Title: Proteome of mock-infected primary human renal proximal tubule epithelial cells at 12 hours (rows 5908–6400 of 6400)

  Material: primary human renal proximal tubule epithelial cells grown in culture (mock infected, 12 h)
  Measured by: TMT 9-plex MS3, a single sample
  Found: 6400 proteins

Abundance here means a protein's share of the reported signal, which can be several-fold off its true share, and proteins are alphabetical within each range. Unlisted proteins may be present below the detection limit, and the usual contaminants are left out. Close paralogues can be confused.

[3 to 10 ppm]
ABRAXAS1 (BRCA1-A complex subunit Abraxas 1); ACD (Adrenocortical dysplasia protein homolog); ADHFE1 (Hydroxyacid-oxoacid transhydrogenase, mitochondrial); AFG2B (ATPase family gene 2 protein homolog B); AGPAT1 (1-acyl-sn-glycerol-3-phosphate acyltransferase alpha); AGPAT3 (1-acyl-sn-glycerol-3-phosphate acyltransferase gamma); ALKBH1 (Nucleic acid dioxygenase ALKBH1); ALKBH4 (Alpha-ketoglutarate-dependent dioxygenase alkB homolog 4); ALPL (Alkaline phosphatase, tissue-nonspecific isozyme); ANGEL2 (Protein angel homolog 2); ANTXR1 (Anthrax toxin receptor 1); AP5Z1 (AP-5 complex subunit zeta-1); ARAF (Serine/threonine-protein kinase A-Raf); ARHGAP10 (Rho GTPase-activating protein 10); ARID4B (AT-rich interactive domain-containing protein 4B); ARID5B (AT-rich interactive domain-containing protein 5B); ARL14EP (ARL14 effector protein); ARL4C (ADP-ribosylation factor-like protein 4C); ARMCX5 (Armadillo repeat-containing X-linked protein 5); AS3MT (Arsenite methyltransferase); ASB13 (Ankyrin repeat and SOCS box protein 13); ASF1A (Histone chaperone ASF1A); ATG14 (Beclin 1-associated autophagy-related key regulator); ATP13A2 (Polyamine-transporting ATPase 13A2).
ATXN1L (Ataxin-1-like); AURKA (Aurora kinase A); AURKB (Aurora kinase B); B3GLCT (Beta-1,3-glucosyltransferase); B4GALT4 (Beta-1,4-galactosyltransferase 4); B4GALT7 (Beta-1,4-galactosyltransferase 7); BAG4 (BAG family molecular chaperone regulator 4); BAP1 (Ubiquitin carboxyl-terminal hydrolase BAP1); BAZ2B (Bromodomain adjacent to zinc finger domain protein 2B); BCL2L15 (Bcl-2-like protein 15); BET1 (BET1 homolog); BLM (RecQ-like DNA helicase BLM); BLTP3A (Bridge-like lipid transfer protein family member 3A); BMAL1 (Basic helix-loop-helix ARNT-like protein 1); BMPR2 (Bone morphogenetic protein receptor type-2); BNC1 (Zinc finger protein basonuclin-1); BRAT1 (Integrator complex assembly factor BRAT1); BTBD8 (BTB/POZ domain-containing protein 8); BTN2A1 (Butyrophilin subfamily 2 member A1); C12orf43 (Protein CUSTOS); C1orf52 (UPF0690 protein C1orf52); C2CD2L (Phospholipid transfer protein C2CD2L); C2orf49 (Ashwin); C6orf47 (Uncharacterized protein C6orf47).
CABIN1 (Calcineurin-binding protein cabin-1); CADM1 (Cell adhesion molecule 1); CAMKMT (Calmodulin-lysine N-methyltransferase); CASP7 (Caspase-7); CASP9 (Caspase-9); CAVIN2 (Caveolae-associated protein 2); CC2D2A (Coiled-coil and C2 domain-containing protein 2A); CCDC115 (Coiled-coil domain-containing protein 115); CCDC117 (Coiled-coil domain-containing protein 117); CCDC12 (Coiled-coil domain-containing protein 12); CCDC167 (Coiled-coil domain-containing protein 167); CCDC80 (Coiled-coil domain-containing protein 80); CCDC9B (Coiled-coil domain-containing protein 9B); CCNA2 (Cyclin-A2); CD70 (CD70 antigen); CDC40 (Pre-mRNA-processing factor 17); CDC42EP1 (Cdc42 effector protein 1); CDK14 (Cyclin-dependent kinase 14); CDK18 (Cyclin-dependent kinase 18); CDK9 (Cyclin-dependent kinase 9); CDKN1C (Cyclin-dependent kinase inhibitor 1C); CENPB (Major centromere autoantigen B); CEP290 (Centrosomal protein of 290 kDa); CEP350 (Centrosome-associated protein 350).
CEP43 (Centrosomal protein 43); CFAP410 (Cilia- and flagella-associated protein 410); CFAP97 (Cilia- and flagella-associated protein 97); CFH (Complement factor H); CHAF1B (Chromatin assembly factor 1 subunit B); CHD9 (Chromodomain-helicase-DNA-binding protein 9); CHEK2 (Serine/threonine-protein kinase Chk2); CHFR (E3 ubiquitin-protein ligase CHFR); CLSPN (Claspin); CNOT11 (CCR4-NOT transcription complex subunit 11); CNOT7 (CCR4-NOT transcription complex subunit 7); CNRIP1 (CB1 cannabinoid receptor-interacting protein 1); COL5A2 (Collagen alpha-2(V) chain); COL6A1 (Collagen alpha-1(VI) chain); COMMD9 (COMM domain-containing protein 9); CP (Ceruloplasmin); CUEDC1 (CUE domain-containing protein 1); CWC25 (Pre-mRNA-splicing factor CWC25 homolog); CYS1 (Cystin-1); DAXX (Death domain-associated protein 6); DAZAP2 (DAZ-associated protein 2); DCAF12L1 (DDB1- and CUL4-associated factor 12-like protein 1); DDX60L (Probable ATP-dependent RNA helicase DDX60-like); DENND1A (DENN domain-containing protein 1A).
DENND4A (C-myc promoter-binding protein); DEPDC5 (GATOR1 complex protein DEPDC5); DGCR8 (Microprocessor complex subunit DGCR8); DGKH (Diacylglycerol kinase eta); DGKQ (Diacylglycerol kinase theta); DKK3 (Dickkopf-related protein 3); DMAC2 (Distal membrane-arm assembly complex protein 2); DNAAF2 (Protein kintoun); DNAJB2 (DnaJ homolog subfamily B member 2); DNMT3A (DNA (cytosine-5)-methyltransferase 3A); DONSON (Protein downstream neighbor of Son); DPH5 (Diphthine methyl ester synthase); DTL (Denticleless protein homolog); DVL1 (Segment polarity protein dishevelled homolog DVL-1); E2F5 (Transcription factor E2F5); E9PLN8 (Vitamin K epoxide reductase domain-containing protein); EEF1AKMT1 (EEF1A lysine methyltransferase 1); EFHD1 (EF-hand domain-containing protein D1); ELMOD2 (ELMO domain-containing protein 2); ELOVL5 (Very long chain fatty acid elongase 5); ENDOG (Endonuclease G, mitochondrial); EPC1 (Enhancer of polycomb homolog 1); EPHB4 (Ephrin type-B receptor 4); EPM2AIP1 (EPM2A-interacting protein 1).
EPS8L1 (Epidermal growth factor receptor kinase substrate 8-like protein 1); ERBB2 (Receptor tyrosine-protein kinase erbB-2); ETAA1 (Ewing's tumor-associated antigen 1); EVL (Ena/VASP-like protein); EXOC6 (Exocyst complex component 6); EYA3 (Protein phosphatase EYA3); EZH1 (Histone-lysine N-methyltransferase EZH1); EZH2 (Histone-lysine N-methyltransferase EZH2); FAM110C (Protein FAM110C); FAM120C (Constitutive coactivator of PPAR-gamma-like protein 2); FAM185A (Protein FAM185A); FAM47A (Protein FAM47A); FBXL3 (F-box/LRR-repeat protein 3); FBXO11 (F-box only protein 11); FBXW11 (F-box/WD repeat-containing protein 11); FBXW5 (F-box/WD repeat-containing protein 5); FBXW9 (F-box/WD repeat-containing protein 9); FNIP1 (Folliculin-interacting protein 1); FNIP2 (Folliculin-interacting protein 2); FOXC1 (Forkhead box protein C1); FOXO1 (Forkhead box protein O1); FOXP4 (Forkhead box protein P4); FXN (Frataxin, mitochondrial); FZR1 (Fizzy-related protein homolog).
GAS2L3 (GAS2-like protein 3); GGACT (Gamma-glutamylaminecyclotransferase); GGT7 (Glutathione hydrolase 7); GINS1 (DNA replication complex GINS protein PSF1); GIPC2 (PDZ domain-containing protein GIPC2); GLIPR1 (Glioma pathogenesis-related protein 1); GLMN (Glomulin); GPR143 (G-protein coupled receptor 143); GRAMD1A (GRAM domain-containing protein 1A); GSK3B (Glycogen synthase kinase-3 beta); GSKIP (GSK3B-interacting protein); GSTA4 (Glutathione S-transferase A4); GSTT1 (Glutathione S-transferase theta-1); GTF3C2 (General transcription factor 3C polypeptide 2); GZF1 (GDNF-inducible zinc finger protein 1); H2AC11 (Histone H2A type 1); HABP2 (Factor VII-activating protease); HCFC2 (Host cell factor 2); HDAC8 (Histone deacetylase 8); HELZ2 (3'-5' exoribonuclease HELZ2); HIF1A (Hypoxia-inducible factor 1-alpha); HIVEP2 (Transcription factor HIVEP2); HLA-E (HLA class I histocompatibility antigen, alpha chain E); HMGN2 (Non-histone chromosomal protein HMG-17).
ICOSLG (ICOS ligand); IDNK (Probable gluconokinase); IFIH1 (Interferon-induced helicase C domain-containing protein 1); IFT56 (Intraflagellar transport protein 56); INCENP (Inner centromere protein); IP6K1 (Inositol hexakisphosphate kinase 1); IRF5 (Interferon regulatory factor 5); IRS1 (Insulin receptor substrate 1); ISG20 (Interferon-stimulated gene 20 kDa protein); JPH1 (Junctophilin-1); JTB (Protein JTB); JUN (Transcription factor Jun); JUNB (Transcription factor JunB); JUND (Transcription factor JunD); KANSL2 (KAT8 regulatory NSL complex subunit 2); KAT14 (Cysteine-rich protein 2-binding protein); KATNAL1 (Katanin p60 ATPase-containing subunit A-like 1); KATNIP (Katanin-interacting protein); KCNK1 (Potassium channel subfamily K member 1); KCTD5 (BTB/POZ domain-containing protein KCTD5); KDM1B (Lysine-specific histone demethylase 2); KDM2A (Lysine-specific demethylase 2A); KDM3A (Lysine-specific demethylase 3A); KDM5C (Lysine-specific demethylase 5C).
KIAA0232 (Uncharacterized protein KIAA0232); KIAA0753 (Protein moonraker); KIAA1549 (UPF0606 protein KIAA1549); KIF14 (Kinesin-like protein KIF14); KLHL14 (Kelch-like protein 14); KLHL22 (Kelch-like protein 22); LARP1B (La-related protein 1B); LARP6 (La-related protein 6); LATS1 (Serine/threonine-protein kinase LATS1); LHFPL2 (LHFPL tetraspan subfamily member 2 protein); LIN9 (Protein lin-9 homolog); LRMDA (Leucine-rich melanocyte differentiation-associated protein); LRRC8E (Volume-regulated anion channel subunit LRRC8E); LRWD1 (Leucine-rich repeat and WD repeat-containing protein 1); LSM12 (Protein LSM12); LSR (Lipolysis-stimulated lipoprotein receptor); LTBP1 (Latent-transforming growth factor beta-binding protein 1); LY75 (Lymphocyte antigen 75); MACROD2 (ADP-ribose glycohydrolase MACROD2); MAML1 (Mastermind-like protein 1); MAP2K5 (Dual specificity mitogen-activated protein kinase kinase 5); MAP3K21 (Mitogen-activated protein kinase kinase kinase 21); MAP7D2 (MAP7 domain-containing protein 2); MAPK12 (Mitogen-activated protein kinase 12).
MBD4 (Methyl-CpG-binding domain protein 4); MCL1 (Induced myeloid leukemia cell differentiation protein Mcl-1); MED26 (Mediator of RNA polymerase II transcription subunit 26); MED31 (Mediator of RNA polymerase II transcription subunit 31); MEF2D (Myocyte-specific enhancer factor 2D); METTL15 (12S rRNA N(4)-cytidine methyltransferase METTL15); METTL17 (Ribosome assembly protein METTL17, mitochondrial); MFSD4B (Sodium-dependent glucose transporter 1); MFSD6 (Major facilitator superfamily domain-containing protein 6); MGAT2 (Alpha-1,6-mannosyl-glycoprotein 2-beta-N-acetylglucosaminyltransferase); MGAT4B (Alpha-1,3-mannosyl-glycoprotein 4-beta-N-acetylglucosaminyltransferase B); MISP3 (Uncharacterized protein MISP3); MLLT6 (Protein AF-17); MOCS1 (Molybdenum cofactor biosynthesis protein 1); MRPL42 (39S ribosomal protein L42, mitochondrial); MRPL49 (Large ribosomal subunit protein mL49); MRPS12 (Small ribosomal subunit protein uS12m); MSRB2 (Methionine-R-sulfoxide reductase B2, mitochondrial); MT1H (Metallothionein-1H); MT1X (Metallothionein-1X); MTERF1 (Transcription termination factor 1, mitochondrial); MTFR1L (Mitochondrial fission regulator 1-like); MYO10 (Unconventional myosin-X); MYO6 (Unconventional myosin-VI).
MZT2A (Mitotic-spindle organizing protein 2A); NACA4P (Putative nascent polypeptide-associated complex subunit alpha-like protein); NACC2 (Nucleus accumbens-associated protein 2); NADSYN1 (Glutamine-dependent NAD(+) synthetase); NCAPH2 (Condensin-2 complex subunit H2); NCOA1 (Nuclear receptor coactivator 1); NEURL4 (Neuralized-like protein 4); NFIB (Nuclear factor 1 B-type); NFYA (Nuclear transcription factor Y subunit alpha); NLRX1 (NLR family member X1); NMRK1 (Nicotinamide riboside kinase 1); NPHP3 (Nephrocystin-3); NSL1 (Kinetochore-associated protein NSL1 homolog); NTAN1 (Protein N-terminal asparagine amidohydrolase); NUDT6 (Nucleoside diphosphate-linked moiety X motif 6); OAS1 (2'-5'-oligoadenylate synthase 1); OTUD7B (OTU domain-containing protein 7B); P3H3 (Prolyl 3-hydroxylase 3); PABIR1 (PPP2R1A-PPP2R2A-interacting phosphatase regulator 1); PALM (Paralemmin-1); PALMD (Palmdelphin); PAN2 (PAN2-PAN3 deadenylation complex catalytic subunit PAN2); PAPLN (Papilin); PAPOLG (Poly(A) polymerase gamma).
PARP10 (Poly [ADP-ribose] polymerase); PARP3 (Protein mono-ADP-ribosyltransferase PARP3); PARVB (Beta-parvin); PBX2 (Pre-B-cell leukemia transcription factor 2); PCIF1 (mRNA (2'-O-methyladenosine-N(6)-)-methyltransferase); PDCL (Phosducin-like protein); PDE4DIP (Myomegalin); PEX13 (Peroxisomal membrane protein PEX13); PGGT1B (Geranylgeranyl transferase type-1 subunit beta); PHF1 (PHD finger protein 1); PHF10 (PHD finger protein 10); PHF19 (PHD finger protein 19); PHYHIPL (Phytanoyl-CoA hydroxylase-interacting protein-like); PIP4P2 (Type 2 phosphatidylinositol 4,5-bisphosphate 4-phosphatase); PITPNC1 (Cytoplasmic phosphatidylinositol transfer protein 1); PITPNM2 (Membrane-associated phosphatidylinositol transfer protein 2); PITPNM3 (Membrane-associated phosphatidylinositol transfer protein 3); PLA1A (Phospholipase A1 member A); PLAAT3 (Phospholipase A and acyltransferase 3); PLAT (Tissue-type plasminogen activator); PLEKHA3 (Pleckstrin homology domain-containing family A member 3); PLEKHB2 (Pleckstrin homology domain-containing family B member 2); PLEKHG2 (Pleckstrin homology domain-containing family G member 2); PLEKHH2 (Pleckstrin homology domain-containing family H member 2).
PLP2 (Proteolipid protein 2); PMF1-BGLAP (HCG2044777); PMS2P11 (Putative postmeiotic segregation increased 2-like protein 11); PNMA1 (Paraneoplastic antigen Ma1); PNMA8A (Paraneoplastic antigen-like protein 8A); PNPLA4 (Patatin-like phospholipase domain-containing protein 4); POC1B (POC1 centriolar protein homolog B); POLD1 (DNA polymerase delta catalytic subunit); POLK (DNA polymerase kappa); POLR1H (DNA-directed RNA polymerase I subunit RPA12); POLR2K (DNA-directed RNA polymerases I, II, and III subunit RPABC4); POM121 (Nuclear envelope pore membrane protein POM 121); POMGNT1 (Protein O-linked-mannose beta-1,2-N-acetylglucosaminyltransferase 1); POMK (Protein O-mannose kinase); POU2F1 (POU domain, class 2, transcription factor 1); PPP1R12B (Protein phosphatase 1 regulatory subunit 12B); PPP1R14B (Protein phosphatase 1 regulatory subunit 14B); PPP2R5A (Serine/threonine-protein phosphatase 2A 56 kDa regulatory subunit alpha isoform); PRDM2 (PR domain zinc finger protein 2); PREX1 (Phosphatidylinositol 3,4,5-trisphosphate-dependent Rac exchanger 1 protein); PRIM2 (DNA primase large subunit); PRODH (Proline dehydrogenase 1, mitochondrial); PROSER1 (Proline and serine-rich protein 1); PRR12 (Proline-rich protein 12).
PSEN1 (Presenilin-1); PSMG1 (Proteasome assembly chaperone 1); PTBP2 (Polypyrimidine tract-binding protein 2); PTPRU (Receptor-type tyrosine-protein phosphatase U); PXMP2 (Peroxisomal membrane protein 2); QRICH1 (Transcriptional regulator QRICH1); RAB24 (Ras-related protein Rab-24); RAB5A (Ras-related protein Rab-5A); RABEPK (Rab9 effector protein with kelch motifs); RAP1GAP2 (Rap1 GTPase-activating protein 2); RAP2B (Ras-related protein Rap-2b); RASGRF2 (Ras-specific guanine nucleotide-releasing factor 2); RASSF3 (Ras association domain-containing protein 3); RCBTB2 (RCC1 and BTB domain-containing protein 2); RFX1 (MHC class II regulatory factor RFX1); RGS17 (Regulator of G-protein signaling 17); RIN3 (Ras and Rab interactor 3); RLF (Zinc finger protein Rlf); RMND5A (E3 ubiquitin-protein transferase RMND5A); RNF126 (E3 ubiquitin-protein ligase RNF126); RNF185 (E3 ubiquitin-protein ligase RNF185); RPS6KC1 (Ribosomal protein S6 kinase delta-1); RRAGB (Ras-related GTP-binding protein B); RSPRY1 (RING finger and SPRY domain-containing protein 1).
RTTN (Rotatin); SAMD4A (Protein Smaug homolog 1); SASS6 (Spindle assembly abnormal protein 6 homolog); SAV1 (Protein salvador homolog 1); SBSPON (Somatomedin-B and thrombospondin type-1 domain-containing protein); SCRN3 (Secernin-3); SDC2 (Syndecan-2); SDC4 (Syndecan-4); SERPINB7 (Serpin B7); SETD6 (N-lysine methyltransferase SETD6); SFXN5 (Sideroflexin-5); SH2D4A (SH2 domain-containing protein 4A); SHFL (Shiftless antiviral inhibitor of ribosomal frameshifting protein); SHQ1 (Protein SHQ1 homolog); SHROOM3 (Protein Shroom3); SIN3B (Paired amphipathic helix protein Sin3b); SINHCAF (SIN3-HDAC complex-associated factor); SKAP2 (Src kinase-associated phosphoprotein 2); SLC1A5 (Neutral amino acid transporter B(0)); SLC25A25 (Mitochondrial adenyl nucleotide antiporter SLC25A25); SLC2A6 (Solute carrier family 2, facilitated glucose transporter member 6); SLC30A5 (Proton-coupled zinc antiporter SLC30A5); SMAP2 (Stromal membrane-associated protein 2); SMG6 (Telomerase-binding protein EST1A).
SMPD2 (Sphingomyelin phosphodiesterase 2); SNAP91 (Clathrin coat assembly protein AP180); SPA17 (Sperm surface protein Sp17); SPOCK1 (Testican-1); SPOUT1 (28S rRNA (uridine-N(3))-methyltransferase); SPPL2A (Signal peptide peptidase-like 2A); SPRY1 (Protein sprouty homolog 1); SPRYD3 (SPRY domain-containing protein 3); SRD5A3 (Polyprenal reductase); SSNA1 (Microtubule nucleation factor SSNA1); SSX2IP (Afadin- and alpha-actinin-binding protein); STAP2 (Signal-transducing adaptor protein 2); STEAP1 (STEAP1 protein); STEAP2 (Metalloreductase STEAP2); STEAP3 (Metalloreductase STEAP3); STING1 (Stimulator of interferon genes protein); STK11 (Serine/threonine-protein kinase STK11); STON2 (Stonin-2); SUGCT (Succinyl-CoA:glutarate CoA-transferase); SULT1C2 (Sulfotransferase 1C2); SYNC (Syncoilin); TAB3 (TGF-beta-activated kinase 1 and MAP3K7-binding protein 3); TADA1 (Transcriptional adapter 1); TADA3 (Transcriptional adapter 3).
TAPT1 (Transmembrane anterior posterior transformation protein 1 homolog); TBPL1 (TATA box-binding protein-like 1); TCF25 (Ribosome quality control complex subunit TCF25); TDRP (Testis development-related protein); TEFM (Transcription elongation factor, mitochondrial); TGFBR1 (TGF-beta receptor type-1); TGIF1 (Homeobox protein TGIF1); TGS1 (Trimethylguanosine synthase); THEM4 (Acyl-coenzyme A thioesterase THEM4); TIMM17B (Mitochondrial import inner membrane translocase subunit Tim17-B); TIMP2 (Metalloproteinase inhibitor 2); TLE3 (Transducin-like enhancer protein 3); TLE5 (TLE family member 5); TM7SF2 (Delta(14)-sterol reductase TM7SF2); TMA16 (Translation machinery-associated protein 16); TMEM186 (Transmembrane protein 186); TMEM201 (Transmembrane protein 201); TMEM237 (Transmembrane protein 237); TMEM50A (Transmembrane protein 50A); TMUB2 (Transmembrane and ubiquitin-like domain-containing protein 2); TNFAIP1 (BTB/POZ domain-containing adapter for CUL3-mediated RhoA degradation protein 2); TNFRSF10D (Tumor necrosis factor receptor superfamily member 10D); TNFRSF12A (Tumor necrosis factor receptor superfamily member 12A); TNFRSF1A (Tumor necrosis factor receptor superfamily member 1A).
TRABD (TraB domain-containing protein); TRDMT1 (tRNA (cytosine(38)-C(5))-methyltransferase); TRIM65 (E3 ubiquitin-protein ligase TRIM65); TRMT11 (tRNA (guanine(10)-N(2))-methyltransferase TRMT11); TRMT13 (tRNA:m(4)X modification enzyme TRM13 homolog); TRMT61B (tRNA (adenine(58)-N(1))-methyltransferase, mitochondrial); TRPC4AP (Short transient receptor potential channel 4-associated protein); TSC22D4 (TSC22 domain family protein 4); TSEN2 (tRNA-splicing endonuclease subunit Sen2); TSEN54 (tRNA-splicing endonuclease subunit Sen54); TSPAN13 (Tetraspanin-13); TSPAN31 (Tetraspanin-31); TSPAN9 (Tetraspanin-9); TSPYL1 (Testis-specific Y-encoded-like protein 1); TTC33 (Tetratricopeptide repeat protein 33); TTK (Dual specificity protein kinase TTK); TUBGCP5 (Gamma-tubulin complex component 5); TXNL4B (Thioredoxin-like protein 4B); UBE2A (Ubiquitin-conjugating enzyme E2 A); UBE2J1 (Ubiquitin-conjugating enzyme E2 J1); UBE2K (Ubiquitin-conjugating enzyme E2 K); UBP1 (Upstream-binding protein 1); UBTD2 (Ubiquitin domain-containing protein 2); UBXN2A (UBX domain-containing protein 2A).
ULK3 (Serine/threonine-protein kinase ULK3); UQCC2 (Ubiquinol-cytochrome c reductase complex assembly factor 2); USP11 (Ubiquitin carboxyl-terminal hydrolase 11); USP13 (Ubiquitin carboxyl-terminal hydrolase 13); USP46 (Ubiquitin carboxyl-terminal hydrolase 46); USP6NL (USP6 N-terminal-like protein); UVRAG (UV radiation resistance-associated gene protein); VAMP3 (Vesicle-associated membrane protein 3); WDR54 (WD repeat-containing protein 54); WHAMM (WASP homolog-associated protein with actin, membranes and microtubules); WIPI2 (WD repeat domain phosphoinositide-interacting protein 2); WRAP53 (Telomerase Cajal body protein 1); WRN (Bifunctional 3'-5' exonuclease/ATP-dependent helicase WRN); ZBTB47 (Zinc finger and BTB domain-containing protein 47); ZBTB7A (Zinc finger and BTB domain-containing protein 7A); ZER1 (Protein zer-1 homolog); ZFC3H1 (Zinc finger C3H1 domain-containing protein); ZFHX3 (Zinc finger homeobox protein 3); ZFTRAF1 (Zinc finger TRAF-type-containing protein 1); ZFX (Zinc finger X-chromosomal protein); ZFYVE21 (Zinc finger FYVE domain-containing protein 21); ZFYVE27 (Protrudin); ZMIZ1 (Zinc finger MIZ domain-containing protein 1); ZMIZ2 (Zinc finger MIZ domain-containing protein 2).
ZNF106 (Zinc finger protein 106); ZNF281 (Zinc finger protein 281); ZNF618 (Zinc finger protein 618); ZNRF2 (E3 ubiquitin-protein ligase ZNRF2); ZSCAN18 (Zinc finger and SCAN domain-containing protein 18).

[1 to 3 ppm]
ATAD2 (ATPase family AAA domain-containing protein 2); ATXN7L3B (Ataxin-7-like protein 3B); BCL7B (B-cell CLL/lymphoma 7 protein family member B); C22orf39 (Synaptic plasticity regulator PANTS); CLIC5 (Chloride intracellular channel protein 5); EPC2 (Enhancer of polycomb homolog 2); GARRE1 (Granule associated Rac and RHOG effector protein 1); GCHFR (GTP cyclohydrolase 1 feedback regulatory protein); GDE1 (Glycerophosphodiester phosphodiesterase 1); HAPLN3 (Hyaluronan and proteoglycan link protein 3).
INS (Insulin); INTS10 (Integrator complex subunit 10); JMJD6 (Bifunctional arginine demethylase and lysyl-hydroxylase JMJD6); MECOM (Histone-lysine N-methyltransferase MECOM); MPLKIP (M-phase-specific PLK1-interacting protein); NFIX (Nuclear factor 1 X-type); PHF20L1 (PHD finger protein 20-like protein 1); PPIC (Peptidyl-prolyl cis-trans isomerase C); RMI1 (RecQ-mediated genome instability protein 1); SEMA6A (Semaphorin-6A).
SLC1A3 (Excitatory amino acid transporter 1); SMAD1 (Mothers against decapentaplegic homolog 1); TMEM222 (Transmembrane protein 222); TNFRSF14 (Tumor necrosis factor receptor superfamily member 14); TP53 (Cellular tumor antigen p53); TSPYL5 (Testis-specific Y-encoded-like protein 5); UNC119 (Protein unc-119 homolog A); YPEL5 (Protein yippee-like 5); ZEB1 (Zinc finger E-box-binding homeobox 1); ZNF250 (Zinc finger protein 250).
ZNF302 (Zinc finger protein 302); ZNF428 (Zinc finger protein 428).